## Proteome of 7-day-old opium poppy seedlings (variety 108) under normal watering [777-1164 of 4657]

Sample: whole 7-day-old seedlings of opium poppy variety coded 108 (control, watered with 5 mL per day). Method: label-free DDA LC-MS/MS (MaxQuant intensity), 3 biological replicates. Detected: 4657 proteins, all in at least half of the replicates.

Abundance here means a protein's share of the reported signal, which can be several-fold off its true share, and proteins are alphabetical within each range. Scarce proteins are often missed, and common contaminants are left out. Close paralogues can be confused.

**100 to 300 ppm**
• C5167_000077, NTP_transferase domain-containing protein
• C5167_000154, Omp85 domain-containing protein
• C5167_000246, NAD(P)-bd_dom domain-containing protein
• C5167_000500, t-SNARE coiled-coil homology domain-containing protein
• C5167_000562, Glutaredoxin-dependent peroxiredoxin
• C5167_000728, GST N-terminal domain-containing protein
• C5167_001276, methionine adenosyltransferase
• C5167_001534, Inorganic diphosphatase
• C5167_001535, Uncharacterized protein
• C5167_001761, UMP pyrophosphorylase
• C5167_001794, S-formylglutathione hydrolase
• C5167_001808, RNA helicase
• C5167_001817, Acyl carrier protein
• C5167_001832, Thioredoxin reductase
• C5167_001902, Uncharacterized protein
• C5167_002012, Uncharacterized protein
• C5167_002024, Peptidase A1 domain-containing protein
• C5167_002033, Ubiquitinyl hydrolase 1
• C5167_002276, Peptidase_M24 domain-containing protein
• C5167_002627, Usp domain-containing protein
• C5167_002657, Aldo_ket_red domain-containing protein
• C5167_002879, Uncharacterized protein
• C5167_003052, Small ribosomal subunit protein uS11c
• C5167_003122, CR-type domain-containing protein
• C5167_003133, 60S ribosomal protein L36
• C5167_003138, Omp85 domain-containing protein
• C5167_003468, Phosphoinositide phospholipase C
• C5167_003713, ML domain-containing protein
• C5167_003840, OMPdecase
• C5167_005057, Phosphopyruvate hydratase
• C5167_005133, Thioredoxin domain-containing protein
• C5167_005257, Peptidyl-prolyl cis-trans isomerase
• C5167_005300, NADH dehydrogenase [ubiquinone] iron-sulfur protein 1, mitochondrial
• C5167_005639, 3-isopropylmalate dehydrogenase
• C5167_005797, RRM domain-containing protein
• C5167_006003, V-type proton ATPase subunit
• C5167_006395, Nucleotidyl transferase domain-containing protein
• C5167_006792, Peptidylprolyl isomerase
• C5167_006987, UVR domain-containing protein
• C5167_007137, Uncharacterized protein
• C5167_008194, 14_3_3 domain-containing protein
• C5167_008304, (3R)-hydroxymyristoyl-[acyl-carrier-protein] dehydratase
• C5167_008462, Dirigent protein
• C5167_008594, Coatomer subunit epsilon
• C5167_008871, NAC-A/B domain-containing protein
• C5167_009057, Eukaryotic translation initiation factor 3 subunit D
• C5167_009287, Isocitrate lyase
• C5167_009332, RRM domain-containing protein
• C5167_009455, Small ubiquitin-related modifier
• C5167_009602, Complex1_49kDa domain-containing protein
• C5167_009647, Enhancer of mRNA-decapping protein 4 WD40 repeat region domain-containing protein
• C5167_010128, NmrA-like domain-containing protein
• C5167_010271, H15 domain-containing protein
• C5167_010433, glycerate dehydrogenase
• C5167_010467, Beta-adaptin-like protein
• C5167_010567, Pyruvate dehydrogenase E1 component subunit alpha
• C5167_011069, HMG box domain-containing protein
• C5167_011134, Thioredoxin reductase
• C5167_011377, UBC core domain-containing protein
• C5167_011481, Bet_v_1 domain-containing protein
• C5167_011656, Cupin type-1 domain-containing protein
• C5167_012120, Bet_v_1 domain-containing protein
• C5167_012507, AAA domain-containing protein
• C5167_012624, Uncharacterized protein
• C5167_012718, AB hydrolase-1 domain-containing protein
• C5167_013097, Phytocyanin domain-containing protein
• C5167_013303, Eukaryotic translation initiation factor 3 subunit A
• C5167_013317, 3(2),5-bisphosphate nucleotidase
• C5167_013458, CRAL-TRIO domain-containing protein
• C5167_013902, Uncharacterized protein
• C5167_014062, Peptidyl-prolyl cis-trans isomerase
• C5167_014150, Histone H2A
• C5167_014201, Peptide-methionine (R)-S-oxide reductase
• C5167_014292, Importin subunit alpha
• C5167_014328, PDZ domain-containing protein
• C5167_014599, Proteasome subunit alpha type
• C5167_014863, Nitrogen regulatory protein P-II homolog
• C5167_014922, Protein-serine/threonine phosphatase
• C5167_015027, Large ribosomal subunit protein uL18c
• C5167_015145, Isopentenyl-diphosphate Delta-isomerase
• C5167_015274, ACT domain-containing protein ACR
• C5167_015375, Clu domain-containing protein
• C5167_015404, Eukaryotic translation initiation factor 4C
• C5167_015459, 26S proteasome non-ATPase regulatory subunit 1 homolog
• C5167_015482, ATPase_AAA_core domain-containing protein
• C5167_015769, LRRNT_2 domain-containing protein
• C5167_016865, Zeaxanthin epoxidase, chloroplastic
• C5167_017006, Iso_dh domain-containing protein
• C5167_017081, Outer envelope pore protein 16-2, chloroplastic
• C5167_017110, CP12 domain-containing protein
• C5167_017126, Protein disulfide-isomerase
• C5167_017240, Protein translocase subunit SecA
• C5167_017309, Zeta-carotene desaturase
• C5167_017477, Methionine S-methyltransferase
• C5167_017501, TIP120 domain-containing protein
• C5167_017533, Phospho-2-dehydro-3-deoxyheptonate aldolase
• C5167_017537, J domain-containing protein
• C5167_017768, Peroxidase
• C5167_017902, Stress-response A/B barrel domain-containing protein
• C5167_018197, Phosphoenolpyruvate carboxykinase (ATP)
• C5167_018497, Lipase_GDSL domain-containing protein
• C5167_018546, BED-type domain-containing protein
• C5167_018733, CAAD domain-containing protein
• C5167_018812, Aldedh domain-containing protein
• C5167_019012, Ornithine transcarbamylase
• C5167_019148, Protein-synthesizing GTPase
• C5167_019175, Phytocyanin domain-containing protein
• C5167_019243, Tryptophan synthase
• C5167_019560, Alba domain-containing protein
• C5167_020400, 14_3_3 domain-containing protein
• C5167_020408, Dynamin-type G domain-containing protein
• C5167_020488, DUF1731 domain-containing protein
• C5167_020540, Uncharacterized protein
• C5167_020720, 40S ribosomal protein S3a
• C5167_020838, Cytochrome c domain-containing protein
• C5167_020845, eRF1_1 domain-containing protein
• C5167_020949, ATP-dependent Clp protease proteolytic subunit
• C5167_021968, Tubulin/FtsZ GTPase domain-containing protein
• C5167_022201, Glutaredoxin domain-containing protein
• C5167_022489, Thioredoxin domain-containing protein
• C5167_022724, Biotin carboxyl carrier protein of acetyl-CoA carboxylase
• C5167_022761, Eukaryotic translation initiation factor 3 subunit M
• C5167_022856, NAD(P)-bd_dom domain-containing protein
• C5167_022901, Ubiquitin receptor RAD23
• C5167_023041, EF-hand domain-containing protein
• C5167_023071, H15 domain-containing protein
• C5167_023247, ATP synthase subunit a, chloroplastic
• C5167_023258, T-complex protein 1 subunit epsilon
• C5167_023479, Bet_v_1 domain-containing protein
• C5167_023807, Cystatin domain-containing protein
• C5167_024074, dihydroxy-acid dehydratase
• C5167_024406, Protein TIC 40, chloroplastic
• C5167_024594, non-specific serine/threonine protein kinase
• C5167_024836, Germin-like protein
• C5167_025075, Uncharacterized protein
• C5167_025226, Bet_v_1 domain-containing protein
• C5167_025266, Pyruvate carboxyltransferase domain-containing protein
• C5167_025270, Protein kinase domain-containing protein
• C5167_025700, PCI domain-containing protein
• C5167_025969, Tyrosinase copper-binding domain-containing protein
• C5167_031329, Protein kinase domain-containing protein
• C5167_031568, Bet v I/Major latex protein domain-containing protein
• C5167_031620, Uncharacterized protein
• C5167_031630, Uncharacterized protein
• C5167_031710, Asparagine--tRNA ligase
• C5167_032024, Aldo_ket_red domain-containing protein
• C5167_032125, Large ribosomal subunit protein uL22c
• C5167_032375, HABP4_PAI-RBP1 domain-containing protein
• C5167_032379, ATP-synt_DE_N domain-containing protein
• C5167_032465, Epimerase domain-containing protein
• C5167_032919, Rieske domain-containing protein
• C5167_033280, Succinate dehydrogenase subunit 5, mitochondrial
• C5167_033321, UTP--glucose-1-phosphate uridylyltransferase
• C5167_033375, Protein kinase domain-containing protein
• C5167_033396, Dihydrolipoamide acetyltransferase component of pyruvate dehydrogenase complex
• C5167_033397, Protein RETICULATA-RELATED 4, chloroplastic-like
• C5167_033625, RRM domain-containing protein
• C5167_034450, Uncharacterized protein
• C5167_034507, Protein SIEVE ELEMENT OCCLUSION B
• C5167_034566, Acyl-[acyl-carrier-protein] desaturase
• C5167_034830, 26S proteasome regulatory subunit RPN11
• C5167_035288, MI domain-containing protein
• C5167_035607, Phosphatase PP2A regulatory subunit A/Splicing factor 3B subunit 1-like HEAT repeat domain-containing protein
• C5167_037290, WPP domain-containing protein
• C5167_037488, 40S ribosomal protein S29
• C5167_037521, RRM domain-containing protein
• C5167_038069, Cysteine protease
• C5167_038368, Pyruvate dehydrogenase E1 component subunit beta
• C5167_039581, EF-hand domain-containing protein
• C5167_039928, 40S ribosomal protein S6
• C5167_040245, Photosystem I P700 chlorophyll a apoprotein A1
• C5167_040289, PCI domain-containing protein
• C5167_040347, Eukaryotic translation initiation factor 3 subunit H
• C5167_040517, AICAR transformylase
• C5167_040635, LRRNT_2 domain-containing protein
• C5167_040927, 3-deoxy-8-phosphooctulonate synthase
• C5167_040988, Bet_v_1 domain-containing protein
• C5167_041014, Cytochrome P450
• C5167_041037, Protein-methionine-S-oxide reductase
• C5167_041076, Uncharacterized protein
• C5167_041236, Eukaryotic translation initiation factor 3 subunit E
• C5167_041259, RNA helicase
• C5167_042260, PPDK_N domain-containing protein
• C5167_042313, Uncharacterized protein
• C5167_042431, bPH_2 domain-containing protein
• C5167_042866, RRM domain-containing protein
• C5167_042971, Peptidase A1 domain-containing protein
• C5167_043137, Rhodanese domain-containing protein
• C5167_043163, Coatomer subunit delta
• C5167_043256, NADPH-protochlorophyllide oxidoreductase
• C5167_043739, Isocitrate dehydrogenase
• C5167_043779, Uncharacterized protein
• C5167_043824, Photosystem II reaction center Psb28 protein
• C5167_043836, DLH domain-containing protein
• C5167_043848, RRM domain-containing protein
• C5167_043896, At4g15545-like C-terminal domain-containing protein
• C5167_043945, V-type proton ATPase subunit F
• C5167_044145, Uncharacterized protein
• C5167_044176, Ribosomal_S4 domain-containing protein
• C5167_045147, 40S ribosomal protein S21
• C5167_045916, Ribosomal_L6e_N domain-containing protein
• C5167_045953, Citrate synthase
• C5167_045964, 50S ribosomal protein 5, chloroplastic
• C5167_046133, Transcription factor Pur-alpha 1
• C5167_046427, 4-hydroxy-3-methylbut-2-en-1-yl diphosphate synthase (ferredoxin), chloroplastic
• C5167_046714, Uncharacterized protein
• C5167_046773, Diaminopimelate epimerase
• C5167_046781, Transket_pyr domain-containing protein
• C5167_046813, HMA domain-containing protein
• C5167_046970, Str_synth domain-containing protein
• C5167_046972, MBD domain-containing protein
• C5167_047148, Prolyl-tRNA synthetase
• C5167_047158, Clathrin light chain
• C5167_047360, Phytocyanin domain-containing protein
• C5167_047518, O-methyltransferase domain-containing protein
• C5167_047536, Short-chain dehydrogenase/reductase
• C5167_047703, UBC core domain-containing protein
• C5167_047770, non-specific serine/threonine protein kinase
• C5167_048005, Bulb-type lectin domain-containing protein
• C5167_048027, Tripeptidyl-peptidase II
• C5167_048152, AAA domain-containing protein
• C5167_048453, Cytochrome b5 heme-binding domain-containing protein
• C5167_048613, Riboflavin synthase
• C5167_048803, Uncharacterized protein
• C5167_048974, Dihydrolipoamide acetyltransferase component of pyruvate dehydrogenase complex
• C5167_049108, Alanine--tRNA ligase
• C5167_049167, Prohibitin
• C5167_049264, Xylose isomerase
• C5167_049541, Uncoupling protein
• C5167_049641, UMP-CMP kinase
• C5167_049911, PLAT domain-containing protein
• C5167_050045, 30S ribosomal protein S21, chloroplastic
• C5167_050369, Glutamate decarboxylase
• C5167_050658, 4-hydroxy-4-methyl-2-oxoglutarate aldolase
• C5167_050760, Uncharacterized protein
• C5167_050799, Coatomer subunit beta
• C5167_051056, Eukaryotic translation initiation factor 3 subunit L
• C5167_051097, 3-hydroxyacyl-CoA dehydrogenase
• COR1.4, NADPH-dependent codeinone reductase 1-4
• PURA, Adenylosuccinate synthetase, chloroplastic

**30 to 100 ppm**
• C5167_000238, 40S ribosomal protein S27
• C5167_000766, Cation_ATPase_N domain-containing protein
• C5167_000876, Uncharacterized protein
• C5167_001302, Uncharacterized protein
• C5167_001566, Non-reducing end alpha-L-arabinofuranosidase
• C5167_001831, Epimerase domain-containing protein
• C5167_001934, Tubulin alpha chain
• C5167_002738, Ycf54-like protein
• C5167_003191, DHO_dh domain-containing protein
• C5167_003455, PAP_fibrillin domain-containing protein
• C5167_003609, Acetyl-CoA carboxytransferase
• C5167_003643, Pyruvate kinase
• C5167_003685, Glutaredoxin domain-containing protein
• C5167_004822, RNA helicase
• C5167_005166, Amine oxidase
• C5167_005313, Ribosomal_L16 domain-containing protein
• C5167_005844, Clp R domain-containing protein
• C5167_005884, PCI domain-containing protein
• C5167_006083, Succinate dehydrogenase [ubiquinone] iron-sulfur subunit, mitochondrial
• C5167_006500, ATP citrate synthase
• C5167_006593, RMMBL domain-containing protein
• C5167_006613, Sulfite oxidase
• C5167_006621, Mitochondrial import receptor subunit TOM20
• C5167_006664, NTF2 domain-containing protein
• C5167_006698, Alpha-mannosidase
• C5167_008221, Annexin
• C5167_008227, DUF1118 domain-containing protein
• C5167_008657, Photosystem II 5 kDa protein, chloroplastic
• C5167_008756, ATP phosphoribosyltransferase
• C5167_009105, Tyrosinase copper-binding domain-containing protein
• C5167_009612, Uncharacterized protein
• C5167_009788, PsbP domain-containing protein
• C5167_009806, Alcohol dehydrogenase 1
• C5167_009863, Aldo_ket_red domain-containing protein
• C5167_009953, RNA helicase
• C5167_010017, AIR synthase
• C5167_010161, Peroxidase
• C5167_010726, Outer envelope pore protein 24, chloroplastic
• C5167_011011, Caffeoyl-CoA O-methyltransferase
• C5167_011923, Bet_v_1 domain-containing protein
• C5167_012229, Cupin type-1 domain-containing protein
• C5167_012540, Uncharacterized protein
• C5167_012647, Peroxidase
• C5167_012728, Purple acid phosphatase
• C5167_012742, Glycerol kinase
• C5167_012796, Photosynthetic NDH subunit of subcomplex B 1, chloroplastic
• C5167_013009, ABC transporter domain-containing protein
• C5167_013294, NAD(P)H dehydrogenase subunit M
• C5167_013375, Cupin type-1 domain-containing protein
• C5167_013519, Peroxidase
• C5167_013949, ATP-dependent Clp protease proteolytic subunit
• C5167_014021, Tubulin domain-containing protein
• C5167_014085, PCI domain-containing protein
• C5167_014654, Alpha-soluble NSF attachment protein
• C5167_015020, Glucose-6-phosphate 1-dehydrogenase
• C5167_015162, Thioredoxin domain-containing protein
• C5167_015401, CS domain-containing protein
• C5167_015577, O-fucosyltransferase family protein
• C5167_017076, Fn3_like domain-containing protein
• C5167_017382, Rhodanese domain-containing protein
• C5167_017657, Chalcone_isomerase domain-containing protein
• C5167_017894, Fe2OG dioxygenase domain-containing protein
• C5167_018265, Uncharacterized protein
• C5167_018294, 60S ribosomal protein L31
• C5167_018663, Glutathione transferase
• C5167_018787, Ribosomal protein L37
• C5167_018788, Peptidylprolyl isomerase
• C5167_019121, Lipocln_cytosolic_FA-bd_dom domain-containing protein
• C5167_019430, AMP-binding domain-containing protein
• C5167_019464, Seryl-tRNA synthetase
• C5167_020633, Uncharacterized protein
• C5167_020794, Mitochondrial Rho GTPase
• C5167_022252, Rubredoxin-like domain-containing protein
• C5167_022476, Uncharacterized protein
• C5167_022991, Uncharacterized protein
• C5167_023423, Glutaredoxin domain-containing protein
• C5167_023888, Uncharacterized protein
• C5167_023924, Uncharacterized protein
• C5167_024117, Acetylornithine transaminase
• C5167_024435, Ferredoxin
• C5167_024450, Methyltransferase type 11 domain-containing protein
• C5167_025088, Uncharacterized protein
• C5167_025366, HIT domain-containing protein
• C5167_025426, E1 ubiquitin-activating enzyme
• C5167_025454, S1 motif domain-containing protein
• C5167_025508, CBM20 domain-containing protein
• C5167_025814, SOUL heme-binding protein
• C5167_031321, Phenylalanyl-tRNA synthetase
• C5167_031451, Annexin
• C5167_032098, Large ribosomal subunit protein bL28c
• C5167_032211, Uncharacterized protein
• C5167_032319, Phytocyanin domain-containing protein
• C5167_032484, Histidine--tRNA ligase
• C5167_033131, NADH dehydrogenase [ubiquinone] flavoprotein 1, mitochondrial
• C5167_033257, Uncharacterized protein
• C5167_034028, Carboxypeptidase
• C5167_034166, NAD(P)-binding domain-containing protein
• C5167_034935, 60S ribosomal protein L7a
• C5167_035433, SET domain-containing protein
• C5167_036299, HTH cro/C1-type domain-containing protein
• C5167_036425, TPT domain-containing protein
• C5167_036946, Fn3_like domain-containing protein
• C5167_038008, Laccase
• C5167_038163, SERPIN domain-containing protein
• C5167_038348, Glyceraldehyde-3-phosphate dehydrogenase
• C5167_038731, 60S ribosomal protein L27
• C5167_038741, PsbP domain-containing protein
• C5167_039454, Thioredoxin domain-containing protein
• C5167_039485, Probable bifunctional methylthioribulose-1-phosphate dehydratase/enolase-phosphatase E1
• C5167_039658, carotenoid 9,10-dioxygenase
• C5167_039677, Methyltransferase type 11 domain-containing protein
• C5167_040640, Calreticulin
• C5167_040658, Tyrosinase_Cu-bd domain-containing protein
• C5167_040798, Uncharacterized protein
• C5167_041136, Uncharacterized protein
• C5167_041166, ABC transporter E family member 2
• C5167_041191, 60S ribosomal protein L27
• C5167_042630, Ribosomal_L19e domain-containing protein
• C5167_042960, L-ascorbate oxidase
• C5167_043006, ANK_REP_REGION domain-containing protein
• C5167_043368, Desiccation-related protein PCC13-62
• C5167_043479, DUF1517 domain-containing protein
• C5167_043695, signal peptidase I
• C5167_043727, Ribosomal protein L29
• C5167_043935, SAM_MPBQ_MSBQ_MT domain-containing protein
• C5167_044010, mRNA cap-binding protein
• C5167_044243, AAI domain-containing protein
• C5167_044520, Chalcone-flavonone isomerase family protein
• C5167_045169, Pyruvate kinase
• C5167_045365, Trans-cinnamate 4-monooxygenase
• C5167_045476, ML domain-containing protein
• C5167_045539, AAI domain-containing protein
• C5167_045607, Serine/threonine-protein phosphatase
• C5167_046003, Cysteine proteinase inhibitor
• C5167_046112, FAD-binding FR-type domain-containing protein
• C5167_046140, Uncharacterized protein
• C5167_046443, Glutaminase
• C5167_046841, Uncharacterized protein
• C5167_048617, Cupin type-1 domain-containing protein
• C5167_048622, FAS1 domain-containing protein
• C5167_048782, 3-phosphoshikimate 1-carboxyvinyltransferase
• C5167_049115, Glutathione peroxidase
• C5167_049425, PEROXIDASE_4 domain-containing protein
• C5167_049678, Glyco_transf_20 domain-containing protein
• C5167_049932, Uncharacterized protein
• C5167_050406, Uncharacterized protein
• C5167_050793, Peroxidase
• C5167_050884, Kinesin motor domain-containing protein